# PPM1 Leucine carboxyl methyltransferase 1, Saccharomyces cerevisiae

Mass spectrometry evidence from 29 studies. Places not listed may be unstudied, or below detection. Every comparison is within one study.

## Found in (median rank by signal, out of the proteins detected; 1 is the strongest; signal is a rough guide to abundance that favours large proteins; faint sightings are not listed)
cultured cells; #2100 of 3900 (25 studies, middle half 1800 to 2300)

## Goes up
wild-type Saccharomyces cerevisiae cells grown in SCD medium; tunicamycin (4 h) vs untreated: 1.7× (n=4)
soluble fraction of Saccharomyces cerevisiae cultures; 42 °C for 30 min then recovery at 25 °C vs 25 °C: 4× (n=3)
whole-cell homogenate of Saccharomyces cerevisiae (strain SSY122) cells grown in SCD medium; 2 ug/ml tunicamycin (3 h) vs untreated: 3.2× (n=3)
Saccharomyces cerevisiae cells; ethanol vs glucose as carbon source, wild type: 2.1× (n=4)

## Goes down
Saccharomyces cerevisiae chemostat cultures at dilution rate 0.2 per hour; nitrogen limitation (C/N 30) vs carbon limitation: 1.5× (n=2)
Saccharomyces cerevisiae chemostat cultures at dilution rate 0.2 per hour; nitrogen limitation (C/N 50) vs carbon limitation: 2× (n=2)